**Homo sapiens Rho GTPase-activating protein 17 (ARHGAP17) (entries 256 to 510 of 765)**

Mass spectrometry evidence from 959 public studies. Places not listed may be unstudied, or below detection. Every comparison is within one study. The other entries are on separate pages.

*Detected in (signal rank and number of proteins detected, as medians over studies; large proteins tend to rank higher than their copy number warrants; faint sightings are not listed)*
- UT-7 cells | rank 2000 of 5900 (1 study)
- gingival fibroblasts (Homo sapiens with Human alphaherpesvirus 1) | rank 1900 of 5200 (1 study)
- MAST109 cells | rank 2400 of 8700 (1 study)
- cartilage chondrocytes | rank 1500 of 3100 (1 study)
- astrocytes | rank 1700 of 4000 (3 studies, 1500 to 2900)
- ES-2 cells | rank 1800 of 4800 (1 study)
- KM12L4a cells | rank 2000 of 5600 (1 study)
- OVCAR-8 cells | rank 2100 of 6300 (2 studies, 1600 to 2600)
- A549 cells (Homo sapiens with Severe acute respiratory syndrome coronavirus 2) | rank 2000 of 6000 (2 studies, 2000 to 2100)
- subcutaneous adipose tissue | rank 1800 of 4800 (2 studies, 1600 to 2000)
- mature monocyte-derived dendritic cells (Homo sapiens with human herpesvirus 1) | rank 1600 of 3800 (1 study)
- synovial membrane | rank 2200 of 7000 (1 study)
- placental villi | rank 1500 of 3200 (1 study)
- CD8+ T cells | rank 1400 of 2600 (1 study)
- BJ-5ta cells | rank 2100 of 6400 (1 study)
- ECRF24 cells | rank 1500 of 3300 (1 study)
- THP-1 macrophages | rank 1900 of 4900 (7 studies, 1100 to 3500)
- T-REx-293 cells | rank 2300 of 7100 (2 studies, 2000 to 2500)
- liver metastasis | rank 2200 of 7000 (1 study)
- ovarian tumor | rank 2300 of 7300 (3 studies, 2100 to 2900)
- PSN1 cells | rank 2500 of 8900 (1 study)
- HCC827 cells | rank 1800 of 4500 (2 studies, 520 to 3100)
- NCI-H1650 cells | rank 1600 of 3300 (1 study)
- HepG2 cells | rank 2100 of 6000 (20 studies, middle half 1700 to 2300)
- HT-1080 cells | rank 2100 of 6200 (4 studies, 1600 to 3900)
- LP-1 cells | rank 2400 of 8100 (1 study)
- MFM223 and MDA-MB-231 cells | rank 2300 of 6900 (1 study)
- prostate cancer cells | rank 2700 of 9600 (1 study)
- BJ fibroblasts | rank 1400 of 2500 (1 study)
- MDA-MB-231 cells | rank 1900 of 4900 (28 studies, middle half 1700 to 2500)
- SNU-387 cells | rank 2200 of 6300 (2 studies, 2100 to 2200)
- iPSC-derived astrocytes | rank 2200 of 6800 (4 studies, 1500 to 4500)
- CD3+ T cells | rank 1500 of 3100 (1 study)
- Flp-In T-REx 293 cells | rank 2500 of 8300 (1 study)
- monocyte-derived dendritic cells | rank 1300 of 2100 (1 study)
- HFF-1 cells | rank 1900 of 4700 (4 studies, 1500 to 2300)
- induced pluripotent stem cells | rank 2400 of 7700 (15 studies, middle half 2100 to 2600)
- blastocyst | rank 2100 of 5800 (1 study)
- coronary artery smooth muscle cells | rank 1700 of 3600 (2 studies, 1600 to 1700)
- HEK293 cells | rank 2300 of 6800 (37 studies, middle half 1800 to 2700)
- SK-OV-3 cells | rank 1800 of 4400 (4 studies, 1700 to 2800)
- NCI-H660 cells | rank 2700 of 9500 (1 study)
- HFF-1 cells (Homo sapiens with Monkeypox virus) | rank 1500 of 3000 (1 study)
- AML blasts | rank 2100 of 5800 (2 studies, 1900 to 2300)
- SK-N-BE(2) cells (Homo sapiens with Human alphaherpesvirus 3) | rank 2100 of 5600 (1 study)
- cultured cancer cells | rank 2500 of 8300 (1 study)
- pancreatic stellate cells | rank 1800 of 4200 (1 study)
- granulosa cells | rank 1800 of 4000 (4 studies, 1400 to 2200)
- OE33 cells | rank 1900 of 4600 (2 studies, 180 to 3600)
- mobilized peripheral blood CD34+ cells | rank 2600 of 8300 (1 study)
- mature monocyte-derived dendritic cells (Homo sapiens with human herpesvirus 2) | rank 1800 of 3800 (1 study)
- 293T cells (Homo sapiens with Severe acute respiratory syndrome coronavirus 2) | rank 2500 of 7600 (1 study)
- trophectoderm-like cells | rank 2600 of 8600 (1 study)
- WI-38 cells | rank 1400 of 2500 (1 study)
- RCC4 cells | rank 2300 of 6300 (1 study)
- blood | rank 1700 of 3400 (1 study)
- right atrium | rank 2100 of 5200 (2 studies, 1800 to 2400)
- Kasumi-1 cells | rank 2000 of 5000 (2 studies, 1800 to 2300)
- pancreatic islets | rank 2200 of 5800 (2 studies, 2100 to 2300)
- hepatic stellate cells | rank 2300 of 6400 (1 study)
- breast tumor | rank 2000 of 4700 (4 studies, 1800 to 2700)
- iPSC-derived neuronal cells | rank 2500 of 7600 (1 study)
- peripheral blood leukemia cells | rank 2200 of 5600 (3 studies, 2100 to 2500)
- LS180 cells | rank 3000 of 11000 (1 study)
- neutrophils | rank 1800 of 3800 (2 studies, 1200 to 2400)
- kidney tubulointerstitium | rank 2400 of 6800 (1 study)
- induced hepatocytes | rank 2200 of 5900 (1 study)
- iPSC-derived neural cells | rank 2600 of 8300 (1 study)
- skeletal muscle | rank 1900 of 4400 (4 studies, 1700 to 2500)
- placental villi (Homo sapiens with Zika virus) | rank 1700 of 3200 (1 study)
- NT2-D1 cells | rank 2000 of 4800 (1 study)
- 451Lu cells | rank 1800 of 4000 (1 study)
- renal proximal tubular epithelial cells | rank 2500 of 7500 (1 study)
- KCNR cells | rank 2700 of 8700 (1 study)
- H1299 cells | rank 2500 of 7300 (3 studies, 2400 to 3100)
- oocytes | rank 1300 of 1900 (1 study)
- ileum | rank 1800 of 3500 (1 study)
- 293T cells | rank 2600 of 7600 (1 study)
- T47D cells | rank 2200 of 5600 (5 studies, 1700 to 2800)
- NCH82 cells | rank 1500 of 2600 (1 study)
- renal proximal tubular epithelial cells (Homo sapiens with BK polyomavirus) | rank 2600 of 7500 (1 study)
- HEK293A cells | rank 2000 of 4400 (1 study)
- urothelial cells | rank 2600 of 7500 (1 study)
- A549 cells | rank 2400 of 6500 (22 studies, middle half 2100 to 2700)
- right atrial appendage | rank 1900 of 3900 (1 study)
- iPSC-derived cardiac cells | rank 2500 of 6800 (1 study)
- GP2d cells | rank 2400 of 6200 (1 study)
- MCF10A cells | rank 2600 of 7300 (4 studies, 1800 to 5000)
- glioma stem cells | rank 2800 of 8500 (2 studies, 1700 to 3800)
- SGBS preadipocytes | rank 1500 of 2600 (1 study)
- Hep3B2.1-7 cells | rank 2400 of 6600 (1 study)
- trophectoderm stem cells | rank 1600 of 3000 (1 study)
- anterior lens capsule | rank 2200 of 5500 (1 study)
- regulatory T cells | rank 1700 of 3100 (1 study)
- Panc 10.05 cells | rank 2200 of 5500 (1 study)
- kidney cortex | rank 2400 of 6200 (1 study)
- HEK293T cells | rank 2300 of 5600 (38 studies, middle half 1400 to 2600)
- HaCaT cells (Homo sapiens with Human alphaherpesvirus 1) | rank 2300 of 5800 (1 study)
- midbrain organoids | rank 2000 of 4400 (2 studies, 1400 to 2600)
- intestinal epithelial cell monolayers | rank 2300 of 5500 (1 study)
- metastatic pancreatic ductal adenocarcinoma tumor | rank 2600 of 7000 (1 study)
- colon | rank 2100 of 4600 (4 studies, 1700 to 2900)
- urothelial cells (Homo sapiens with BK polyomavirus) | rank 2700 of 7500 (1 study)
- T cells | rank 2100 of 4800 (4 studies, 2000 to 2900)
- Huh7 cells (Homo sapiens with Severe acute respiratory syndrome coronavirus 2) | rank 2400 of 5900 (2 studies, 1500 to 3300)
- BE(2)-C cells | rank 2300 of 5400 (2 studies, 1900 to 2700)
- olfactory neuroepithelial cells | rank 1700 of 2900 (1 study)
- colon goblet cells | rank 2500 of 6800 (1 study)
- kidney organoids | rank 2000 of 4200 (1 study)
- HUVEC-CS cells | rank 2400 of 5900 (1 study)
- SK-N-BE(2) cells | rank 2500 of 6600 (2 studies, 2100 to 3000)
- SCaBER cells | rank 2300 of 5400 (1 study)
- conventional CD4+ T cells | rank 1700 of 3000 (1 study)
- pancreatic neuroendocrine neoplasm | rank 2600 of 7000 (1 study)
- colon mucosa | rank 1900 of 3700 (4 studies, 1700 to 2400)
- Calu-3 cells (Homo sapiens with Severe acute respiratory syndrome coronavirus 2) | rank 2700 of 7400 (3 studies, 1800 to 2900)
- soleus muscle | rank 2200 of 4700 (2 studies, 2100 to 2200)
- HPNE cells | rank 2200 of 4900 (1 study)
- UPMM2 cells | rank 1700 of 3000 (1 study)
- DU145 cells | rank 2500 of 6200 (2 studies, 2300 to 2700)
- transplanted colon organoids | rank 2200 of 4700 (1 study)
- KURAMOCHI cells | rank 2300 of 5100 (1 study)
- retinal pigment epithelium | rank 2700 of 7100 (1 study)
- KYSE-270 cells | rank 2900 of 8300 (1 study)
- iPSC-derived cardiomyocyte differentiation culture | rank 2100 of 4400 (1 study)
- kidney | rank 2100 of 4500 (3 studies, 1600 to 2200)
- tumor-associated macrophages | rank 2200 of 4700 (2 studies, 1800 to 2600)
- iPS cells | rank 2100 of 4300 (3 studies, 2000 to 2800)
- left ventricle | rank 2300 of 5000 (5 studies, 1800 to 2900)
- MCF-7 cells | rank 2600 of 6500 (18 studies, middle half 2200 to 3100)
- Jurkat cells | rank 2600 of 6500 (13 studies, middle half 1900 to 2900)
- thymus | rank 1800 of 3100 (1 study)
- A375 cells | rank 2500 of 6000 (12 studies, middle half 2300 to 3200)
- Huh7 cells (Homo sapiens with SARS coronavirus) | rank 2600 of 6500 (1 study)
- MO3.13 cells | rank 1800 of 3100 (1 study)
- NCI-H1975 cells | rank 2900 of 7900 (1 study)
- KBM-7 cells | rank 2800 of 7500 (1 study)
- HEL92.1.7 cells | rank 2500 of 5800 (1 study)
- HMEC-1 cells | rank 1900 of 3300 (1 study)
- pancreatic cancer cells | rank 2700 of 7000 (2 studies, 2300 to 3100)
- UPMM3 cells | rank 1800 of 3200 (1 study)
- MKN45 cells | rank 1600 of 2400 (1 study)
- pelvis | rank 2400 of 5400 (1 study)
- neuroblastoma cells | rank 2000 of 3800 (1 study)
- lung tumor | rank 2200 of 4700 (5 studies, 1600 to 3200)
- PL45 cells | rank 1600 of 2500 (1 study)
- A375R cells | rank 2500 of 5600 (1 study)
- PC-3 cells | rank 2800 of 7500 (5 studies, 2500 to 3100)
- U2OS cells | rank 2700 of 6700 (12 studies, middle half 2500 to 2900)
- H9 embryonic stem cells | rank 2200 of 4600 (1 study)
- SK-MEL-147 cells | rank 2900 of 8000 (1 study)
- melanoma tumor | rank 1700 of 2700 (1 study)
- iPSC-derived podocytes | rank 1900 of 3400 (1 study)
- iPSC-derived cardioids | rank 2200 of 4600 (1 study)
- epidermis of skin equivalent | rank 2000 of 3700 (1 study)
- left atrium | rank 2400 of 5300 (1 study)
- Merkel cell carcinoma xenograft tumor (Homo sapiens with Mus musculus) | rank 3400 of 11000 (1 study)
- Hs 766T cells | rank 1700 of 2700 (1 study)
- intrahepatic cholangiocarcinoma cell lines | rank 1700 of 2700 (1 study)
- skull | rank 2200 of 4200 (2 studies, 1500 to 2800)
- myocardium | rank 2600 of 6000 (1 study)
- HCT116 cells | rank 2600 of 6000 (24 studies, middle half 2300 to 3200)
- embryonic stem cells | rank 2800 of 7200 (5 studies, 1800 to 3400)
- neural stem cells | rank 3100 of 8400 (2 studies, 2800 to 3300)
- colorectal tumor | rank 2400 of 5100 (4 studies, 2000 to 2700)
- Hs 578T cells | rank 2500 of 5600 (2 studies, 1700 to 3300)
- OCI-Ly1 cells | rank 3000 of 7900 (1 study)
- BeWo b30 cells | rank 2100 of 4000 (1 study)
- HEL cells | rank 2500 of 5500 (1 study)
- 22Rv1 cells | rank 2700 of 6700 (3 studies, 1900 to 4900)
- WM239A cells | rank 2800 of 7200 (1 study)
- femoral artery | rank 2000 of 3600 (1 study)
- HFF-1 cells (Homo sapiens with Human betaherpesvirus 5) | rank 2400 of 5100 (1 study)
- WPMY-1 cells | rank 1900 of 3100 (1 study)
- A549-ACE2 cells (Homo sapiens with Severe acute respiratory syndrome coronavirus 2) | rank 2500 of 5700 (3 studies, 2200 to 2900)
- monocyte-derived mature dendritic cells (Homo sapiens with Human alphaherpesvirus 1) | rank 2100 of 3900 (1 study)
- BLM cells | rank 3000 of 7700 (1 study)
- SCC13 cells | rank 2200 of 4400 (1 study)
- tumor pericytes | rank 2500 of 5600 (1 study)
- C3A cells | rank 2000 of 3400 (1 study)
- MOLT-4 cells | rank 2500 of 5600 (2 studies, 2100 to 3000)
- peripheral blood AML blasts | rank 2500 of 5500 (1 study)
- SW1990 cells | rank 2800 of 7000 (1 study)
- Huh7 cells (Homo sapiens with MERS coronavirus) | rank 2800 of 6900 (1 study)
- OMM2.5 cells | rank 2000 of 3400 (1 study)
- thyroid gland | rank 2200 of 4100 (2 studies, 2000 to 2400)
- LS1034 cells | rank 3000 of 7900 (1 study)
- SK-BR-3 cells | rank 2600 of 5700 (2 studies, 1700 to 3400)
- peripheral blood leukocytes | rank 2200 of 4100 (1 study)
- tear fluid | rank 1900 of 3200 (2 studies, 1900 to 2000)
- ACHN cells | rank 2000 of 3400 (1 study)
- Caki-2 cells | rank 2000 of 3300 (1 study)
- A549 cells (Homo sapiens with Influenza A virus) | rank 2900 of 7100 (4 studies, 2800 to 4000)
- lung | rank 2400 of 4700 (7 studies, 1100 to 2800)
- TT cells | rank 3100 of 8100 (1 study)
- COR-L24 cells | rank 3200 of 8500 (1 study)
- diffuse intrinsic pontine glioma cells | rank 2100 of 3800 (1 study)
- esophagus | rank 2700 of 5900 (2 studies, 2400 to 2900)
- colon organoids | rank 3000 of 7500 (1 study)
- H460 cells | rank 2800 of 6500 (1 study)
- 143B cells | rank 2400 of 4500 (1 study)
- DLD-1 cells | rank 2600 of 5600 (6 studies, 1500 to 3400)
- Ishikawa cells | rank 2600 of 5400 (2 studies, 2400 to 2700)
- H1975 cells | rank 1900 of 3000 (1 study)
- RKO cells | rank 2800 of 6500 (6 studies, 2600 to 2900)
- skin mast cells | rank 1900 of 2900 (1 study)
- K562 cells | rank 2800 of 6200 (17 studies, middle half 2500 to 3300)
- bone marrow stromal stem cells | rank 2100 of 3700 (1 study)
- CD8+ CAR-T cells | rank 2800 of 6400 (1 study)
- thoracic aorta | rank 2900 of 6800 (1 study)
- colorectal adenoma | rank 2500 of 5200 (2 studies, 1900 to 3200)
- adipose tissue mast cells | rank 1900 of 3000 (1 study)
- iPSC-derived cardiomyocytes | rank 2800 of 6400 (4 studies, 2300 to 3200)
- blood neutrophils | rank 2300 of 4100 (7 studies, 1600 to 2500)
- Tig120 fibroblasts | rank 2100 of 3500 (1 study)
- vertebra | rank 2700 of 5700 (1 study)
- Calu-3 cells | rank 3100 of 7400 (2 studies, 2900 to 3200)
- iPSC-derived dopaminergic neurons | rank 3300 of 8800 (1 study)
- kidney tubular epithelial cells | rank 3400 of 9200 (1 study)
- skull bone marrow | rank 2400 of 4300 (1 study)
- A549-ACE2 cells (Homo sapiens with Severe acute respiratory syndrome-related coronavirus) | rank 2700 of 5700 (1 study)
- mature monocyte-derived dendritic cells | rank 2200 of 3800 (1 study)
- SW1463 cells | rank 3300 of 8600 (1 study)
- MIA PaCa-2 cells | rank 2800 of 6100 (8 studies, middle half 2400 to 3200)
- acute myeloid leukemia cells | rank 2400 of 4300 (1 study)
- kidney tubules | rank 2500 of 5000 (1 study)
- ovarian carcinoma | rank 2400 of 4400 (1 study)
- cervical squamous cell carcinoma cells | rank 2900 of 6300 (1 study)
- SCC61 cells | rank 2100 of 3300 (1 study)
- HMC3 cells | rank 3300 of 8100 (2 studies, 2900 to 3600)
- pancreatic stroma | rank 2600 of 5300 (1 study)
- H4 cells | rank 2600 of 5100 (1 study)
- DKFZ-BT40 cells | rank 2700 of 5600 (1 study)
- lymphoma cell lines | rank 3500 of 9100 (1 study)
- LNCaP AI cells | rank 3000 of 6700 (1 study)
- cytotrophoblast progenitor cells | rank 2000 of 2900 (1 study)
- pluripotent stem cell-derived neurons | rank 2300 of 4100 (1 study)
- Huh7 cells | rank 3200 of 7500 (8 studies, middle half 2800 to 3800)
- bladder cancer cell lines | rank 2600 of 4900 (1 study)
- meninges | rank 2100 of 3100 (1 study)
- LNCaP cells | rank 2900 of 6300 (5 studies, 2600 to 3300)
- RPTEC/TERT1 cells | rank 2300 of 4000 (1 study)
- astrocytes (Homo sapiens with Severe acute respiratory syndrome coronavirus 2) | rank 2800 of 5600 (1 study)
- cerebral organoids | rank 3100 of 6800 (5 studies, 1600 to 3700)
- colon cancer cells | rank 2900 of 6100 (1 study)
- SW620 cells | rank 3100 of 6800 (3 studies, 2000 to 3200)
- IGROV1 cells | rank 2700 of 5200 (1 study)
- jejunal enterocytes | rank 2900 of 6200 (1 study)
- jejunal mucosa | rank 3000 of 6400 (1 study)
- mitral valve | rank 2000 of 3000 (1 study)
- monocyte-derived mature dendritic cells | rank 2300 of 3900 (1 study)
- HPB-ALL cells | rank 2100 of 3200 (1 study)
- induced regulatory T cells | rank 2200 of 3500 (1 study)
- colon submucosa/wall | rank 2100 of 3000 (1 study)
- A549-ACE2 cells | rank 2800 of 5700 (3 studies, 2200 to 2900)